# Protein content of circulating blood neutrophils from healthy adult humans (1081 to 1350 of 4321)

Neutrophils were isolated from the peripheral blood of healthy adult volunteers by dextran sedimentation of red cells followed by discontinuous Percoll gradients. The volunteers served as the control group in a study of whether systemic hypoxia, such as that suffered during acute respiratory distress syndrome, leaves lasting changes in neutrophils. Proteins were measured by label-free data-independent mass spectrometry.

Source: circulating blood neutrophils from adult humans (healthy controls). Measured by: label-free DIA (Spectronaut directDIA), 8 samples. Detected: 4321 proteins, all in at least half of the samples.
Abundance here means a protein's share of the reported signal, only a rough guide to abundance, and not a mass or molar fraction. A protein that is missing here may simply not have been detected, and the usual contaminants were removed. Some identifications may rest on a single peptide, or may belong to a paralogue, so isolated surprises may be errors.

rank	gene_name	accession	protein	share (ppm)	found_in
1081	ATP6V0A1	Q93050	V-type proton ATPase 116 kDa subunit a 1	34	8/8
1082	MTAP	Q13126	S-methyl-5'-thioadenosine phosphorylase	34	8/8
1083	NSFL1C	Q9UNZ2	NSFL1 cofactor p47	34	8/8
1084	RPS13	P62277	Small ribosomal subunit protein uS15	34	8/8
1085	WASF2	Q9Y6W5	Actin-binding protein WASF2	34	8/8
1086	HK2	P52789	Hexokinase-2	34	8/8
1087	SRRT	Q9BXP5	Serrate RNA effector molecule homolog	34	8/8
1088	NUP205	Q92621	Nuclear pore complex protein Nup205	34	8/8
1089	CUL3	Q13618	Cullin-3	34	8/8
1090	DDX6	P26196	Probable ATP-dependent RNA helicase DDX6	34	8/8
1091	LIMS1	P48059	LIM and senescent cell antigen-like-containing domain protein 1	34	8/8
1092	PTBP3	O95758	Polypyrimidine tract-binding protein 3	34	8/8
1093	MFSD10	Q14728	Major facilitator superfamily domain-containing protein 10	34	8/8
1094	RPL22	P35268	Large ribosomal subunit protein eL22	33	8/8
1095	PPP2R5A	Q15172	Serine/threonine-protein phosphatase 2A 56 kDa regulatory subunit alpha isoform	33	8/8
1096	NEK9	Q8TD19	Serine/threonine-protein kinase Nek9	33	8/8
1097	TIMP1	P01033	Metalloproteinase inhibitor 1	33	8/8
1098	SIPA1	Q96FS4	Signal-induced proliferation-associated protein 1	33	8/8
1099	RPL12	P30050	Large ribosomal subunit protein uL11	33	8/8
1100	SRSF6	Q13247	Serine/arginine-rich splicing factor 6	33	8/8
1101	YBX1	P67809	Y-box-binding protein 1	33	8/8
1102	DGKA	P23743	Diacylglycerol kinase alpha	33	8/8
1103	PRDX2	P32119	Peroxiredoxin-2	33	8/8
1104	IMMT	Q16891	MICOS complex subunit MIC60	33	8/8
1105	TNPO1	Q92973	Transportin-1	33	8/8
1106	CNOT2	Q9NZN8	CCR4-NOT transcription complex subunit 2	33	8/8
1107	RPS25	P62851	Small ribosomal subunit protein eS25	33	8/8
1108	NCSTN	Q92542	Nicastrin	33	8/8
1109	IPO5	O00410	Importin-5	33	8/8
1110	SLC27A2	O14975	Long-chain fatty acid transport protein 2	33	8/8
1111	GARS1	P41250	Glycine--tRNA ligase	33	8/8
1112	SRGN	P10124	Serglycin	33	8/8
1113	ACTL6A	O96019	Actin-like protein 6A	32	8/8
1114	CHMP2A	O43633	Charged multivesicular body protein 2a	32	8/8
1115	SNX1	Q13596	Sorting nexin-1	32	8/8
1116	GNAQ	P50148	Guanine nucleotide-binding protein G(q) subunit alpha	32	8/8
1117	DNAJB11	Q9UBS4	DnaJ homolog subfamily B member 11	32	8/8
1118	PDLIM7	Q9NR12	PDZ and LIM domain protein 7	32	8/8
1119	RPL23A	P62750	Large ribosomal subunit protein uL23	32	8/8
1120	CD55	P08174	Complement decay-accelerating factor	32	8/8
1121	ESYT2	A0FGR8	Extended synaptotagmin-2	32	8/8
1122	KARS1	Q15046	Lysine--tRNA ligase	32	8/8
1123	SEPTIN5	Q99719	Septin-5	32	8/8
1124	RPS14	P62263	Small ribosomal subunit protein uS11	32	8/8
1125	ALDH4A1	P30038	Delta-1-pyrroline-5-carboxylate dehydrogenase, mitochondrial	32	8/8
1126	RPL10A	P62906	Large ribosomal subunit protein uL1	32	8/8
1127	VAMP8	Q9BV40	Vesicle-associated membrane protein 8	32	8/8
1128	ADGRE3	Q9BY15	Adhesion G protein-coupled receptor E3	32	8/8
1129	MAPKAPK2	P49137	MAP kinase-activated protein kinase 2	32	8/8
1130	FUS	P35637	RNA-binding protein FUS	32	8/8
1131	KHDRBS1	Q07666	KH domain-containing, RNA-binding, signal transduction-associated protein 1	32	8/8
1132	POTEKP	Q9BYX7	Putative beta-actin-like protein 3	32	8/8
1133	PIP4P2	Q8N4L2	Type 2 phosphatidylinositol 4,5-bisphosphate 4-phosphatase	32	8/8
1134	EIF2S3	P41091	Eukaryotic translation initiation factor 2 subunit 3	32	8/8
1135	OTULINL	Q9NUU6	Inactive ubiquitin thioesterase OTULINL	32	8/8
1136	GNB4	Q9HAV0	Guanine nucleotide-binding protein subunit beta-4	32	8/8
1137	STX3	Q13277	Syntaxin-3	32	8/8
1138	CAD	P27708	Multifunctional protein CAD	32	8/8
1139	GLRX	P35754	Glutaredoxin-1	32	8/8
1140	CLTA	P09496	Clathrin light chain A	32	8/8
1141	SNRPA	P09012	U1 small nuclear ribonucleoprotein A	32	8/8
1142	DNM1L	O00429	Dynamin-1-like protein	31	8/8
1143	PLXNC1	O60486	Plexin-C1	31	8/8
1144	BZW1	Q7L1Q6	eIF5-mimic protein 2	31	8/8
1145	RPS10	P46783	Small ribosomal subunit protein eS10	31	8/8
1146	TMA7	Q9Y2S6	Translation machinery-associated protein 7	31	8/8
1147	PSMD13	Q9UNM6	26S proteasome non-ATPase regulatory subunit 13	31	8/8
1148	GOT1	P17174	Aspartate aminotransferase, cytoplasmic	31	8/8
1149	AGFG1	P52594	Arf-GAP domain and FG repeat-containing protein 1	31	8/8
1150	UQCRFS1	P47985	Cytochrome b-c1 complex subunit Rieske, mitochondrial	31	8/8
1151	ELAVL1	Q15717	ELAV-like protein 1	31	8/8
1152	MYDGF	Q969H8	Myeloid-derived growth factor	31	8/8
1153	HIP1	O00291	Huntingtin-interacting protein 1	31	8/8
1154	AHCYL1	O43865	S-adenosylhomocysteine hydrolase-like protein 1	31	8/8
1155	LARS1	Q9P2J5	Leucine--tRNA ligase, cytoplasmic	31	8/8
1156	RPS12	P25398	Small ribosomal subunit protein eS12	31	8/8
1157	GPAT3	Q53EU6	Glycerol-3-phosphate acyltransferase 3	31	8/8
1158	ATP5PD	O75947	ATP synthase peripheral stalk subunit d, mitochondrial	31	8/8
1159	ATP5MG	O75964	ATP synthase F(0) complex subunit g, mitochondrial	31	8/8
1160	ITPRIP	Q8IWB1	Inositol 1,4,5-trisphosphate receptor-interacting protein	31	8/8
1161	MOB3A	Q96BX8	MOB kinase activator 3A	31	8/8
1162	EIF3C	Q99613	Eukaryotic translation initiation factor 3 subunit C	31	8/8
1163	PCYOX1	Q9UHG3	Prenylcysteine oxidase 1	31	8/8
1164	CBR1	P16152	Carbonyl reductase [NADPH] 1	31	8/8
1165	RPS15A	P62244	Small ribosomal subunit protein uS8	30	8/8
1166	LAMTOR2	Q9Y2Q5	Ragulator complex protein LAMTOR2	30	8/8
1167	ACIN1	Q9UKV3	Apoptotic chromatin condensation inducer in the nucleus	30	8/8
1168	PSPC1	Q8WXF1	Paraspeckle component 1	30	8/8
1169	NQO2	P16083	Ribosyldihydronicotinamide dehydrogenase [quinone]	30	8/8
1170	KBTBD11	O94819	Kelch repeat and BTB domain-containing protein 11	30	8/8
1171	CYB5R1	Q9UHQ9	NADH-cytochrome b5 reductase 1	30	8/8
1172	SNRPA1	P09661	U2 small nuclear ribonucleoprotein A'	30	8/8
1173	RBM25	P49756	RNA-binding protein 25	30	8/8
1174	STT3B	Q8TCJ2	Dolichyl-diphosphooligosaccharide--protein glycosyltransferase subunit STT3B	30	8/8
1175	ADK	P55263	Adenosine kinase	30	8/8
1176	GRIPAP1	Q4V328	GRIP1-associated protein 1	30	8/8
1177	FPR2	P25090	N-formyl peptide receptor 2	30	8/8
1178	VPS25	Q9BRG1	Vacuolar protein-sorting-associated protein 25	30	8/8
1179	NAP1L1	P55209	Nucleosome assembly protein 1-like 1	30	8/8
1180	LIMD2	Q9BT23	LIM domain-containing protein 2	30	8/8
1181	DDX46	Q7L014	Probable ATP-dependent RNA helicase DDX46	30	8/8
1182	CELF2	O95319	CUGBP Elav-like family member 2	30	8/8
1183	SYNGR2	O43760	Synaptogyrin-2	30	8/8
1184	HDGFL2	Q7Z4V5	Hepatoma-derived growth factor-related protein 2	30	8/8
1185	STING1	Q86WV6	Stimulator of interferon genes protein	29	8/8
1186	SAR1B	Q9Y6B6	Small COPII coat GTPase SAR1B	29	8/8
1187	ALDH16A1	Q8IZ83	Aldehyde dehydrogenase family 16 member A1	29	8/8
1188	HNRNPH2	P55795	Heterogeneous nuclear ribonucleoprotein H2	29	8/8
1189	EXOC8	Q8IYI6	Exocyst complex component 8	29	8/8
1190	TRIM21	P19474	E3 ubiquitin-protein ligase TRIM21	29	8/8
1191	OGDH	Q02218	2-oxoglutarate dehydrogenase complex component E1	29	8/8
1192	RFLNB	Q8N5W9	Refilin-B	29	8/8
1193	RPL26	P61254	Large ribosomal subunit protein uL24	29	8/8
1194	MTA2	O94776	Metastasis-associated protein MTA2	29	8/8
1195	RGS14	O43566	Regulator of G-protein signaling 14	29	8/8
1196	ECH1	Q13011	Delta(3,5)-Delta(2,4)-dienoyl-CoA isomerase, mitochondrial	29	8/8
1197	RCC1	P18754	Regulator of chromosome condensation	29	8/8
1198	RPL30	P62888	Large ribosomal subunit protein eL30	29	8/8
1199	DCXR	Q7Z4W1	L-xylulose reductase	29	8/8
1200	ATP6AP1	Q15904	V-type proton ATPase subunit S1	29	8/8
1201	VAMP7	P51809	Vesicle-associated membrane protein 7	29	8/8
1202	PRKACB	P22694	cAMP-dependent protein kinase catalytic subunit beta	29	8/8
1203	MOSPD2	Q8NHP6	Motile sperm domain-containing protein 2	29	8/8
1204	NUP210	Q8TEM1	Nuclear pore membrane glycoprotein 210	29	8/8
1205	COPG2	Q9UBF2	Coatomer subunit gamma-2	29	8/8
1206	SF3A1	Q15459	Splicing factor 3A subunit 1	29	8/8
1207	MTCH2	Q9Y6C9	Mitochondrial carrier homolog 2	28	8/8
1208	EIF3L	Q9Y262	Eukaryotic translation initiation factor 3 subunit L	28	8/8
1209	TUBB3	Q13509	Tubulin beta-3 chain	28	8/8
1210	SEC63	Q9UGP8	Translocation protein SEC63 homolog	28	8/8
1211	CAMK2G	Q13555	Calcium/calmodulin-dependent protein kinase type II subunit gamma	28	8/8
1212	GNPDA1	P46926	Glucosamine-6-phosphate deaminase 1	28	8/8
1213	PTPRE	P23469	Receptor-type tyrosine-protein phosphatase epsilon	28	8/8
1214	PTPN12	Q05209	Tyrosine-protein phosphatase non-receptor type 12	28	8/8
1215	VPS11	Q9H270	Vacuolar protein sorting-associated protein 11 homolog	28	8/8
1216	USP9Y	O00507	Ubiquitin carboxyl-terminal hydrolase 9Y	28	8/8
1217	FBL	P22087	rRNA 2'-O-methyltransferase fibrillarin	28	8/8
1218	ARHGAP30	Q7Z6I6	Rho GTPase-activating protein 30	28	8/8
1219	ELOB	Q15370	Elongin-B	28	8/8
1220	RPL8	P62917	Large ribosomal subunit protein uL2	28	8/8
1221	API5	Q9BZZ5	Apoptosis inhibitor 5	28	8/8
1222	TTR	P02766	Transthyretin	28	8/8
1223	PTPN1	P18031	Tyrosine-protein phosphatase non-receptor type 1	28	8/8
1224	VSIR	Q9H7M9	V-type immunoglobulin domain-containing suppressor of T-cell activation	28	8/8
1225	GSS	P48637	Glutathione synthetase	28	8/8
1226	SNRNP70	P08621	U1 small nuclear ribonucleoprotein 70 kDa	28	8/8
1227	MARK2	Q7KZI7	Serine/threonine-protein kinase MARK2	28	8/8
1228	STAT1	P42224	Signal transducer and activator of transcription 1-alpha/beta	28	8/8
1229	RPS19	P39019	Small ribosomal subunit protein eS19	28	8/8
1230	HDAC1	Q13547	Histone deacetylase 1	28	8/8
1231	THYN1	Q9P016	Thymocyte nuclear protein 1	28	8/8
1232	PSMD9	O00233	26S proteasome non-ATPase regulatory subunit 9	27	8/8
1233	CRACR2A	Q9BSW2	EF-hand calcium-binding domain-containing protein 4B	27	8/8
1234	RPS20	P60866	Small ribosomal subunit protein uS10	27	8/8
1235	LNPK	Q9C0E8	Endoplasmic reticulum junction formation protein lunapark	27	8/8
1236	TOR1A	O14656	Torsin-1A	27	8/8
1237	BMX	P51813	Cytoplasmic tyrosine-protein kinase BMX	27	8/8
1238	SRPRB	Q9Y5M8	Signal recognition particle receptor subunit beta	27	8/8
1239	ALAD	P13716	Delta-aminolevulinic acid dehydratase	27	8/8
1240	ASL	P04424	Argininosuccinate lyase	27	8/8
1241	PDCD6	O75340	Programmed cell death protein 6	27	8/8
1242	CNP	P09543	2',3'-cyclic-nucleotide 3'-phosphodiesterase	27	8/8
1243	QARS1	P47897	Glutamine--tRNA ligase	27	8/8
1244	ARSB	P15848	Arylsulfatase B	27	8/8
1245	NUDT21	O43809	Cleavage and polyadenylation specificity factor subunit 5	27	8/8
1246	PPA1	Q15181	Inorganic pyrophosphatase	27	8/8
1247	GSDMD	P57764	Gasdermin-D	27	8/8
1248	EIF6	P56537	Eukaryotic translation initiation factor 6	27	8/8
1249	RAP2B	P61225	Ras-related protein Rap-2b	27	8/8
1250	PSAP	P07602	Prosaposin	27	8/8
1251	RAB37	Q96AX2	Ras-related protein Rab-37	27	8/8
1252	TM9SF2	Q99805	Transmembrane 9 superfamily member 2	27	8/8
1253	LMAN1	P49257	Protein ERGIC-53	27	8/8
1254	TUBB6	Q9BUF5	Tubulin beta-6 chain	27	8/8
1255	RAB24	Q969Q5	Ras-related protein Rab-24	27	8/8
1256	PAFAH1B2	P68402	Platelet-activating factor acetylhydrolase IB subunit alpha2	27	8/8
1257	PPP2R2A	P63151	Serine/threonine-protein phosphatase 2A 55 kDa regulatory subunit B alpha isoform	27	8/8
1258	SF1	Q15637	Splicing factor 1	26	8/8
1259	PHKA2	P46019	Phosphorylase b kinase regulatory subunit alpha, liver isoform	26	8/8
1260	NUP155	O75694	Nuclear pore complex protein Nup155	26	8/8
1261	XPO7	Q9UIA9	Exportin-7	26	8/8
1262	LAP3	P28838	Cytosol aminopeptidase	26	8/8
1263	TBC1D10C	Q8IV04	Carabin	26	8/8
1264	TMEM33	P57088	Transmembrane protein 33	26	8/8
1265	RPL27A	P46776	Large ribosomal subunit protein uL15	26	8/8
1266	ATP5PB	P24539	ATP synthase peripheral stalk subunit b, mitochondrial	26	8/8
1267	COX6C	P09669	Cytochrome c oxidase subunit 6C	26	8/8
1268	TMEM63A	O94886	Mechanosensitive cation channel TMEM63A	26	8/8
1269	IFI35	P80217	Interferon-induced 35 kDa protein	26	8/8
1270	DECR1	Q16698	2,4-dienoyl-CoA reductase [(3E)-enoyl-CoA-producing], mitochondrial	26	8/8
1271	MARS1	P56192	Methionine--tRNA ligase, cytoplasmic	26	8/8
1272	RPL10	P27635	Large ribosomal subunit protein uL16	26	8/8
1273	CCAR2	Q8N163	Cell cycle and apoptosis regulator protein 2	26	8/8
1274	PSMD5	Q16401	26S proteasome non-ATPase regulatory subunit 5	26	8/8
1275	P0DOX7	P0DOX7	Immunoglobulin kappa light chain	26	8/8
1276	SMARCC2	Q8TAQ2	SWI/SNF complex subunit SMARCC2	26	8/8
1277	CCDC22	O60826	Coiled-coil domain-containing protein 22	26	8/8
1278	PDHA1	P08559	Pyruvate dehydrogenase E1 component subunit alpha, somatic form, mitochondrial	26	8/8
1279	ANO10	Q9NW15	Anoctamin-10	26	8/8
1280	MAGOHB	Q96A72	Protein mago nashi homolog 2	26	8/8
1281	CPT1A	P50416	Carnitine O-palmitoyltransferase 1, liver isoform	26	8/8
1282	ADA2	Q9NZK5	Adenosine deaminase 2	26	8/8
1283	RANBP2	P49792	E3 SUMO-protein ligase RanBP2	26	8/8
1284	EPS15L1	Q9UBC2	Epidermal growth factor receptor substrate 15-like 1	26	8/8
1285	RBM8A	Q9Y5S9	RNA-binding protein 8A	26	8/8
1286	CHP1	Q99653	Calcineurin B homologous protein 1	26	8/8
1287	SELL	P14151	L-selectin	26	8/8
1288	UBLCP1	Q8WVY7	Ubiquitin-like domain-containing CTD phosphatase 1	26	8/8
1289	MOB1B/MOB1A	Q7L9L4	MOB kinase activator 1B	26	8/8
1290	SNU13	P55769	NHP2-like protein 1	26	8/8
1291	PLD1	Q13393	Phospholipase D1	26	8/8
1292	EPS15	P42566	Epidermal growth factor receptor substrate 15	25	8/8
1293	NOP56	O00567	Nucleolar protein 56	25	8/8
1294	RPL5	P46777	Large ribosomal subunit protein uL18	25	8/8
1295	RPL18	Q07020	Large ribosomal subunit protein eL18	25	8/8
1296	LRRC25	Q8N386	Leucine-rich repeat-containing protein 25	25	8/8
1297	DERA	Q9Y315	Deoxyribose-phosphate aldolase	25	8/8
1298	SLC25A6	P12236	ADP/ATP translocase 3	25	8/8
1299	RPL11	P62913	Large ribosomal subunit protein uL5	25	8/8
1300	GLA	P06280	Alpha-galactosidase A	25	8/8
1301	ADSL	P30566	Adenylosuccinate lyase	25	8/8
1302	EML4	Q9HC35	Echinoderm microtubule-associated protein-like 4	25	8/8
1303	JAML	Q86YT9	Junctional adhesion molecule-like	25	8/8
1304	RPL23	P62829	Large ribosomal subunit protein uL14	25	8/8
1305	PDHB	P11177	Pyruvate dehydrogenase E1 component subunit beta, mitochondrial	25	8/8
1306	VPS16	Q9H269	Vacuolar protein sorting-associated protein 16 homolog	25	8/8
1307	PACS1	Q6VY07	Phosphofurin acidic cluster sorting protein 1	25	8/8
1308	ATP6V0C	P27449	V-type proton ATPase 16 kDa proteolipid subunit c	25	8/8
1309	AIFM1	O95831	Apoptosis-inducing factor 1, mitochondrial	25	8/8
1310	ACSL3	O95573	Fatty acid CoA ligase Acsl3	25	8/8
1311	HARS1	P12081	Histidine--tRNA ligase, cytoplasmic	25	8/8
1312	TIMP2	P16035	Metalloproteinase inhibitor 2	25	8/8
1313	SRP9	P49458	Signal recognition particle 9 kDa protein	25	8/8
1314	DCPS	Q96C86	m7GpppX diphosphatase	24	8/8
1315	SEPHS1	P49903	Selenide, water dikinase 1	24	8/8
1316	SEC24C	P53992	Protein transport protein Sec24C	24	8/8
1317	TXNL1	O43396	Thioredoxin-like protein 1	24	8/8
1318	FTH1	P02794	Ferritin heavy chain	24	8/8
1319	USP7	Q93009	Ubiquitin carboxyl-terminal hydrolase 7	24	8/8
1320	SAR1A	Q9NR31	Small COPII coat GTPase SAR1A	24	8/8
1321	MYO5A	Q9Y4I1	Unconventional myosin-Va	24	8/8
1322	TSNAX	Q99598	Translin-associated protein X	24	8/8
1323	SAFB	Q15424	Scaffold attachment factor B1	24	8/8
1324	RPS11	P62280	Small ribosomal subunit protein uS17	24	8/8
1325	ECHS1	P30084	Enoyl-CoA hydratase, mitochondrial	24	8/8
1326	NOP58	Q9Y2X3	Nucleolar protein 58	24	8/8
1327	LPGAT1	Q92604	Acyl-CoA:lysophosphatidylglycerol acyltransferase 1	24	8/8
1328	BAX	Q07812	Apoptosis regulator BAX	24	8/8
1329	ARF5	P84085	ADP-ribosylation factor 5	24	8/8
1330	C11orf54	Q9H0W9	Ester hydrolase C11orf54	24	8/8
1331	CACYBP	Q9HB71	Calcyclin-binding protein	24	8/8
1332	MAP2K2	P36507	Dual specificity mitogen-activated protein kinase kinase 2	24	8/8
1333	TMED5	Q9Y3A6	Transmembrane emp24 domain-containing protein 5	24	8/8
1334	GMPPB	Q9Y5P6	Mannose-1-phosphate guanylyltransferase catalytic subunit beta	24	8/8
1335	PSMB9	P28065	Proteasome subunit beta type-9	24	8/8
1336	RAB4B	P61018	Ras-related protein Rab-4B	24	8/8
1337	C1QBP	Q07021	Complement component 1 Q subcomponent-binding protein, mitochondrial	24	8/8
1338	NADSYN1	Q6IA69	Glutamine-dependent NAD(+) synthetase	24	8/8
1339	RGS19	P49795	Regulator of G-protein signaling 19	24	8/8
1340	MECP2	P51608	Methyl-CpG-binding protein 2	24	8/8
1341	UBA7	P41226	Ubiquitin-like modifier-activating enzyme 7	24	8/8
1342	ASCC3	Q8N3C0	Activating signal cointegrator 1 complex subunit 3	24	8/8
1343	FKBP3	Q00688	Peptidyl-prolyl cis-trans isomerase FKBP3	24	8/8
1344	WASHC4	Q2M389	WASH complex subunit 4	23	8/8
1345	RBM39	Q14498	RNA-binding protein 39	23	8/8
1346	RPL17	P18621	Large ribosomal subunit protein uL22	23	8/8
1347	WBP2	Q969T9	WW domain-binding protein 2	23	8/8
1348	HLA-H	P01893	Putative HLA class I histocompatibility antigen, alpha chain H	23	7/8
1349	GSTM1	P09488	Glutathione S-transferase Mu 1	23	8/8
1350	RPL18A	Q02543	Large ribosomal subunit protein eL20	23	8/8